Title: TBL3, Transducin beta like 3, Gallus gallus

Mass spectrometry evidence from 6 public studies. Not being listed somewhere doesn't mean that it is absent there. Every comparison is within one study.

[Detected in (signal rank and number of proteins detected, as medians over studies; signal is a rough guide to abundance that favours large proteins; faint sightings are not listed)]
  DT40 cells	#950 of 5100 (2 studies, 780 to 1100)
  bursa of Fabricius (Gallus gallus with Reticuloendotheliosis virus)	#1200 of 5600 (1 study)
  chondrogenic micromass culture	#2100 of 5900 (1 study)
  midbrain	#2200 of 5800 (1 study)
  liver	#2300 of 5300 (1 study)

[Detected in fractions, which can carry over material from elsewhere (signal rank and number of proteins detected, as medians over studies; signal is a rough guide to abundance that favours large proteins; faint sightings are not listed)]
  DT40 cells, chromatin	#880 of 4200 (1 study)

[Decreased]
  chondrogenic micromass cultures from chicken embryonic limb bud chondroprogenitor cells | day 15 vs day 1 of chondrogenic culture | 1.8x (n=3)
  chondrogenic micromass cultures from chicken embryonic limb bud chondroprogenitor cells | day 6 vs day 1 of chondrogenic culture | 2x (n=3)

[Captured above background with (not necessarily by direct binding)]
  pull-downs of centriolar satellites from sucrose gradient fractions of chicken STIL knockout DT40 cells expressing PCM1-GFP | anti-GFP pull-down of PCM1-GFP vs IgG control pull-down, in STIL knockout cells | quantified only in anti-GFP PCM1 (n=4)